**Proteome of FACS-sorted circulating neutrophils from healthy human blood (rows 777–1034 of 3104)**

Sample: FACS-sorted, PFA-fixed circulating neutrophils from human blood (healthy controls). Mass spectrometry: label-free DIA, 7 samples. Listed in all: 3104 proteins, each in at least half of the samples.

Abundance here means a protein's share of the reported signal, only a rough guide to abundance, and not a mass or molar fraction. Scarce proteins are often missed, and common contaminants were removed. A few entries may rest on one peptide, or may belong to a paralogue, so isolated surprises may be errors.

777. PSPC1 Paraspeckle component 1: 47 ppm
778. TOLLIP Toll-interacting protein: 47 ppm
779. EFHD2 EF-hand domain-containing protein D2: 47 ppm
780. POLR2B DNA-directed RNA polymerase II subunit RPB2: 47 ppm
781. RAB24 Ras-related protein Rab-24: 47 ppm
782. PIGK GPI-anchor transamidase: 47 ppm
783. RPS3A Small ribosomal subunit protein eS1: 47 ppm
784. SERPING1 Plasma protease C1 inhibitor: 47 ppm
785. HADH Hydroxyacyl-coenzyme A dehydrogenase, mitochondrial: 47 ppm
786. VDAC1 Non-selective voltage-gated ion channel VDAC1: 47 ppm
787. ITGAX Integrin alpha-X: 47 ppm
788. SNU13 NHP2-like protein 1: 47 ppm
789. CLC Galectin-10: 47 ppm
790. SERPINF1 Pigment epithelium-derived factor: 47 ppm
791. FBXO7 F-box only protein 7: 47 ppm
792. ATP6V1B2 V-type proton ATPase subunit B, brain isoform: 47 ppm
793. RPS10 Small ribosomal subunit protein eS10: 46 ppm
794. MCU Calcium uniporter protein, mitochondrial: 46 ppm
795. SYNGR2 Synaptogyrin-2: 46 ppm
796. CUTA Protein CutA: 46 ppm
797. STING1 Stimulator of interferon genes protein: 46 ppm
798. TAGLN2 Transgelin-2: 46 ppm
799. RAB44 Ras-related protein Rab-44: 46 ppm
800. CORO1C Coronin-1C: 46 ppm
801. H6PD GDH/6PGL endoplasmic bifunctional protein: 46 ppm
802. NAMPT Nicotinamide phosphoribosyltransferase: 46 ppm
803. FH Fumarate hydratase, mitochondrial: 46 ppm
804. SNRPD2 Small nuclear ribonucleoprotein Sm D2: 45 ppm
805. AP1M1 AP-1 complex subunit mu-1: 45 ppm
806. CCT3 T-complex protein 1 subunit gamma: 45 ppm
807. LRRC25 Leucine-rich repeat-containing protein 25: 45 ppm
808. CD46 Membrane cofactor protein: 45 ppm
809. RPS13 Small ribosomal subunit protein uS15: 45 ppm
810. SORL1 Sortilin-related receptor: 45 ppm
811. TMED9 Transmembrane emp24 domain-containing protein 9: 45 ppm
812. SF3A1 Splicing factor 3A subunit 1: 45 ppm
813. CYFIP2 Cytoplasmic FMR1-interacting protein 2: 45 ppm
814. ANO10 Anoctamin-10: 45 ppm
815. DAZAP1 DAZ-associated protein 1: 45 ppm
816. ADAR Double-stranded RNA-specific adenosine deaminase: 45 ppm
817. PTBP2 Polypyrimidine tract-binding protein 2: 45 ppm
818. RACK1 Small ribosomal subunit protein RACK1: 45 ppm
819. DLD Dihydrolipoyl dehydrogenase, mitochondrial: 45 ppm
820. RPS16 Small ribosomal subunit protein uS9: 44 ppm
821. ARHGAP25 Rho GTPase-activating protein 25: 44 ppm
822. DNM1 Dynamin-1: 44 ppm
823. RPS2 Small ribosomal subunit protein uS5: 44 ppm
824. RPS7 Small ribosomal subunit protein eS7: 44 ppm
825. CCDC88B Coiled-coil domain-containing protein 88B: 44 ppm
826. RPL35A Large ribosomal subunit protein eL33: 44 ppm
827. LNPK Endoplasmic reticulum junction formation protein lunapark: 44 ppm
828. TOR1A Torsin-1A: 44 ppm
829. RPL7A Large ribosomal subunit protein eL8: 44 ppm
830. FPR2 N-formyl peptide receptor 2: 43 ppm
831. PTPN7 Tyrosine-protein phosphatase non-receptor type 7: 43 ppm
832. TMX4 Thioredoxin-related transmembrane protein 4: 43 ppm
833. PTGES3 Prostaglandin E synthase 3: 43 ppm
834. RSU1 Ras suppressor protein 1: 43 ppm
835. CHMP2A Charged multivesicular body protein 2a: 43 ppm
836. APOC1 Apolipoprotein C-I: 43 ppm
837. CPNE2 Copine-2: 43 ppm
838. WAS Actin nucleation-promoting factor WAS: 43 ppm
839. NCKAP1L Nck-associated protein 1-like: 43 ppm
840. SLCO4C1 Solute carrier organic anion transporter family member 4C1: 43 ppm
841. AK3 GTP:AMP phosphotransferase AK3, mitochondrial: 43 ppm
842. ATP5IF1 ATPase inhibitor, mitochondrial: 43 ppm
843. NIPSNAP3A Protein NipSnap homolog 3A: 43 ppm
844. SFXN4 Sideroflexin-4: 43 ppm
845. FES Tyrosine-protein kinase Fes/Fps: 43 ppm
846. EWSR1 RNA-binding protein EWS: 43 ppm
847. INPP5D Phosphatidylinositol 3,4,5-trisphosphate 5-phosphatase 1: 43 ppm
848. CDIPT CDP-diacylglycerol--inositol 3-phosphatidyltransferase: 43 ppm
849. LILRB2 Leukocyte immunoglobulin-like receptor subfamily B member 2: 43 ppm
850. HNRNPA0 Heterogeneous nuclear ribonucleoprotein A0: 43 ppm
851. RPL6 Large ribosomal subunit protein eL6: 43 ppm
852. APOC3 Apolipoprotein C-III: 43 ppm
853. PLCB2 1-phosphatidylinositol 4,5-bisphosphate phosphodiesterase beta-2: 42 ppm
854. LILRA6 Leukocyte immunoglobulin like receptor A6: 42 ppm
855. PITPNA Phosphatidylinositol transfer protein alpha isoform: 42 ppm
856. SMAP2 Stromal membrane-associated protein 2: 42 ppm
857. CLTA Clathrin light chain A: 42 ppm
858. ELAVL1 ELAV-like protein 1: 42 ppm
859. APBB1IP Amyloid beta A4 precursor protein-binding family B member 1-interacting protein: 42 ppm
860. SEPTIN9 Septin-9: 42 ppm
861. RPL27 Large ribosomal subunit protein eL27: 42 ppm
862. GLYR1 Cytokine-like nuclear factor N-PAC: 42 ppm
863. WIPF1 WAS/WASL-interacting protein family member 1: 42 ppm
864. HNRNPH2 Heterogeneous nuclear ribonucleoprotein H2: 42 ppm
865. CD55 Complement decay-accelerating factor: 42 ppm
866. MPDU1 Mannose-P-dolichol utilization defect 1 protein: 42 ppm
867. PRKACA cAMP-dependent protein kinase catalytic subunit alpha: 42 ppm
868. NUP107 Nuclear pore complex protein Nup107: 42 ppm
869. TP53I11 Tumor protein p53-inducible protein 11: 42 ppm
870. ECH1 Delta(3,5)-Delta(2,4)-dienoyl-CoA isomerase, mitochondrial: 42 ppm
871. CSK Tyrosine-protein kinase CSK: 41 ppm
872. SPCS3 Signal peptidase complex subunit 3: 41 ppm
873. DNAJC3 DnaJ homolog subfamily C member 3: 41 ppm
874. ITGB3 Integrin beta-3: 41 ppm
875. SRSF10 Serine/arginine-rich splicing factor 10: 41 ppm
876. ADSL Adenylosuccinate lyase: 41 ppm
877. NUP205 Nuclear pore complex protein Nup205: 41 ppm
878. SELL L-selectin: 41 ppm
879. PAFAH1B1 Platelet-activating factor acetylhydrolase IB subunit beta: 41 ppm
880. KPNB1 Importin subunit beta-1: 41 ppm
881. ATP1B3 Sodium/potassium-transporting ATPase subunit beta-3: 41 ppm
882. GBA1 Lysosomal acid glucosylceramidase: 41 ppm
883. TMCO1 Calcium load-activated calcium channel: 40 ppm
884. ACAA2 3-ketoacyl-CoA thiolase, mitochondrial: 40 ppm
885. RPS5 Small ribosomal subunit protein uS7: 40 ppm
886. U2AF1 Splicing factor U2AF 35 kDa subunit: 40 ppm
887. RPL35 Large ribosomal subunit protein uL29: 40 ppm
888. RFLNB Refilin-B: 40 ppm
889. CUL1 Cullin-1: 40 ppm
890. RPS28 Small ribosomal subunit protein eS28: 40 ppm
891. DNAJB11 DnaJ homolog subfamily B member 11: 40 ppm
892. LTA4H Leukotriene A-4 hydrolase: 40 ppm
893. ABHD14B Putative protein-lysine deacylase ABHD14B: 40 ppm
894. TUBAL3 Tubulin alpha chain-like 3: 40 ppm
895. TOP2B DNA topoisomerase 2-beta: 40 ppm
896. SAR1A Small COPII coat GTPase SAR1A: 40 ppm
897. ARG1 Arginase-1: 40 ppm
898. COX6B1 Cytochrome c oxidase subunit 6B1: 40 ppm
899. ACO2 Aconitate hydratase, mitochondrial: 40 ppm
900. TMEM43 Transmembrane protein 43: 40 ppm
901. GTPBP1 GTP-binding protein 1: 40 ppm
902. TXNDC12 Thioredoxin domain-containing protein 12: 40 ppm
903. CKAP4 Cytoskeleton-associated protein 4: 40 ppm
904. MOB1B MOB kinase activator 1B: 40 ppm
905. EMP3 Epithelial membrane protein 3: 40 ppm
906. APCS Serum amyloid P-component: 39 ppm
907. RBM14 RNA-binding protein 14: 39 ppm
908. GALNS N-acetylgalactosamine-6-sulfatase: 39 ppm
909. GPAT3 Glycerol-3-phosphate acyltransferase 3: 39 ppm
910. STMN1 Stathmin: 39 ppm
911. PCYOX1 Prenylcysteine oxidase 1: 39 ppm
912. LGALS3 Galectin-3: 39 ppm
913. LSM3 U6 snRNA-associated Sm-like protein LSm3: 39 ppm
914. TRA2B Transformer-2 protein homolog beta: 39 ppm
915. GPSM3 G-protein-signaling modulator 3: 39 ppm
916. RAB33A Ras-related protein Rab-33A: 39 ppm
917. ACLY ATP-citrate synthase: 39 ppm
918. SYNE3 Nesprin-3: 39 ppm
919. CORO7 Coronin-7: 39 ppm
920. RBBP4 Histone-binding protein RBBP4: 39 ppm
921. DECR1 2,4-dienoyl-CoA reductase [(3E)-enoyl-CoA-producing], mitochondrial: 39 ppm
922. LIMS1 LIM and senescent cell antigen-like-containing domain protein 1: 39 ppm
923. VAMP8 Vesicle-associated membrane protein 8: 39 ppm
924. EIF2S3 Eukaryotic translation initiation factor 2 subunit 3: 39 ppm
925. SF3B2 Splicing factor 3B subunit 2: 38 ppm
926. PEBP1 Phosphatidylethanolamine-binding protein 1: 38 ppm
927. PDHA1 Pyruvate dehydrogenase E1 component subunit alpha, somatic form, mitochondrial: 38 ppm
928. ALPL Alkaline phosphatase, tissue-nonspecific isozyme: 38 ppm
929. IGHV3-15 Immunoglobulin heavy variable 3-15: 38 ppm
930. SLK STE20-like serine/threonine-protein kinase: 38 ppm
931. CYRIB CYFIP-related Rac1 interactor B: 38 ppm
932. PLXNC1 Plexin-C1: 38 ppm
933. COPG1 Coatomer subunit gamma-1: 38 ppm
934. FPR1 fMet-Leu-Phe receptor: 38 ppm
935. LDHB L-lactate dehydrogenase B chain: 38 ppm
936. TMEM33 Transmembrane protein 33: 38 ppm
937. ATP8B4 Probable phospholipid-transporting ATPase IM: 38 ppm
938. LRCH4 Leucine-rich repeat and calponin homology domain-containing protein 4: 38 ppm
939. RPL23 Large ribosomal subunit protein uL14: 38 ppm
940. SLC27A2 Long-chain fatty acid transport protein 2: 38 ppm
941. A0A0B4J2D5: 38 ppm
942. PSMD9 26S proteasome non-ATPase regulatory subunit 9: 38 ppm
943. MAN2B1 Lysosomal alpha-mannosidase: 38 ppm
944. USO1 General vesicular transport factor p115: 37 ppm
945. CD200R1 Cell surface glycoprotein CD200 receptor 1: 37 ppm
946. EEF2 Elongation factor 2: 37 ppm
947. DDX6 Probable ATP-dependent RNA helicase DDX6: 37 ppm
948. YWHAH 14-3-3 protein eta: 37 ppm
949. C9 Complement component C9: 37 ppm
950. XPNPEP3 Xaa-Pro aminopeptidase 3: 37 ppm
951. CYC1 Cytochrome c1, heme protein, mitochondrial: 37 ppm
952. RPL13A Large ribosomal subunit protein uL13: 37 ppm
953. DOCK8 Dedicator of cytokinesis protein 8: 37 ppm
954. RPL29 Large ribosomal subunit protein eL29: 37 ppm
955. NBEAL2 Neurobeachin-like protein 2: 37 ppm
956. IGHV3-7 Immunoglobulin heavy variable 3-7: 37 ppm
957. SDHA Succinate dehydrogenase [ubiquinone] flavoprotein subunit, mitochondrial: 37 ppm
958. RPL30 Large ribosomal subunit protein eL30: 37 ppm
959. ETF1 Eukaryotic peptide chain release factor subunit 1: 37 ppm
960. CYCS Cytochrome c: 37 ppm
961. ATP6V0D2 V-type proton ATPase subunit d 2: 37 ppm
962. CREG1 Protein CREG1: 36 ppm
963. SYNCRIP Heterogeneous nuclear ribonucleoprotein Q: 36 ppm
964. PREB Guanine nucleotide-exchange factor SEC12: 36 ppm
965. PRAM1 PML-RARA-regulated adapter molecule 1: 36 ppm
966. HDAC1 Histone deacetylase 1: 36 ppm
967. RANBP1 Ran-specific GTPase-activating protein: 36 ppm
968. TNFAIP8 Tumor necrosis factor alpha-induced protein 8: 36 ppm
969. ADSS2 Adenylosuccinate synthetase isozyme 2: 36 ppm
970. LAMTOR5 Ragulator complex protein LAMTOR5: 36 ppm
971. GPX4 Phospholipid hydroperoxide glutathione peroxidase GPX4: 36 ppm
972. MTHFD1 C-1-tetrahydrofolate synthase, cytoplasmic: 36 ppm
973. SRSF9 Serine/arginine-rich splicing factor 9: 36 ppm
974. DPY30 Protein dpy-30 homolog: 36 ppm
975. RUVBL1 RuvB-like 1: 36 ppm
976. LPGAT1 Acyl-CoA:lysophosphatidylglycerol acyltransferase 1: 36 ppm
977. LUM Lumican: 36 ppm
978. NOP56 Nucleolar protein 56: 36 ppm
979. CD58 Lymphocyte function-associated antigen 3: 36 ppm
980. A1BG Alpha-1B-glycoprotein: 36 ppm
981. PPA2 Inorganic pyrophosphatase 2, mitochondrial: 36 ppm
982. UQCRFS1 Cytochrome b-c1 complex subunit Rieske, mitochondrial: 36 ppm
983. RPL22 Large ribosomal subunit protein eL22: 35 ppm
984. PSMD5 26S proteasome non-ATPase regulatory subunit 5: 35 ppm
985. HMGN1 Non-histone chromosomal protein HMG-14: 35 ppm
986. TFAM Transcription factor A, mitochondrial: 35 ppm
987. ECHS1 Enoyl-CoA hydratase, mitochondrial: 35 ppm
988. ITM2B Integral membrane protein 2B: 35 ppm
989. GCLM Glutamate--cysteine ligase regulatory subunit: 35 ppm
990. PABPC1 Polyadenylate-binding protein 1: 35 ppm
991. SEPTIN7 Septin-7: 35 ppm
992. RAD21 Double-strand-break repair protein rad21 homolog: 35 ppm
993. RIPOR2 Rho family-interacting cell polarization regulator 2: 35 ppm
994. RPL23A Large ribosomal subunit protein uL23: 35 ppm
995. ESYT2 Extended synaptotagmin-2: 35 ppm
996. MVP Major vault protein: 35 ppm
997. AZGP1 Zinc-alpha-2-glycoprotein: 35 ppm
998. CYBC1 Cytochrome b-245 chaperone 1: 35 ppm
999. SNX2 Sorting nexin-2: 35 ppm
1000. CRYBG1 Beta/gamma crystallin domain-containing protein 1: 35 ppm
1001. PDCD6IP Programmed cell death 6-interacting protein: 34 ppm
1002. ERAP1 Endoplasmic reticulum aminopeptidase 1: 34 ppm
1003. LPCAT3 Lysophospholipid acyltransferase 5: 34 ppm
1004. CPT1A Carnitine O-palmitoyltransferase 1, liver isoform: 34 ppm
1005. AGFG1 Arf-GAP domain and FG repeat-containing protein 1: 34 ppm
1006. ESYT1 Extended synaptotagmin-1: 34 ppm
1007. CNPY3 Protein canopy homolog 3: 34 ppm
1008. AHCY Adenosylhomocysteinase: 34 ppm
1009. APOBR Apolipoprotein B receptor: 34 ppm
1010. VAMP7 Vesicle-associated membrane protein 7: 34 ppm
1011. BTF3L4 Transcription factor BTF3 homolog 4: 34 ppm
1012. KCNN2 Small conductance calcium-activated potassium channel protein 2: 34 ppm
1013. RPL18 Large ribosomal subunit protein eL18: 34 ppm
1014. PTDSS1 Phosphatidylserine synthase 1: 34 ppm
1015. LAMTOR1 Ragulator complex protein LAMTOR1: 34 ppm
1016. MAGOH Protein mago nashi homolog: 34 ppm
1017. AQR RNA helicase aquarius: 34 ppm
1018. MX2 Interferon-induced GTP-binding protein Mx2: 34 ppm
1019. ARHGAP45 Rho GTPase-activating protein 45: 34 ppm
1020. HCFC1 Host cell factor 1: 33 ppm
1021. CRISPLD2 Cysteine-rich secretory protein LCCL domain-containing 2: 33 ppm
1022. GLRX Glutaredoxin-1: 33 ppm
1023. SAP18 Histone deacetylase complex subunit SAP18: 33 ppm
1024. RPLP0 Large ribosomal subunit protein uL10: 33 ppm
1025. PTPN1 Tyrosine-protein phosphatase non-receptor type 1: 33 ppm
1026. TMEM192 Transmembrane protein 192: 33 ppm
1027. CCT5 T-complex protein 1 subunit epsilon: 33 ppm
1028. ACTN4 Alpha-actinin-4: 33 ppm
1029. RPL9 Large ribosomal subunit protein uL6: 33 ppm
1030. IGFALS Insulin-like growth factor-binding protein complex acid labile subunit: 33 ppm
1031. A2M Alpha-2-macroglobulin: 33 ppm
1032. NUDT21 Cleavage and polyadenylation specificity factor subunit 5: 33 ppm
1033. RPLP1 Large ribosomal subunit protein P1: 33 ppm
1034. SMARCC2 SWI/SNF complex subunit SMARCC2: 33 ppm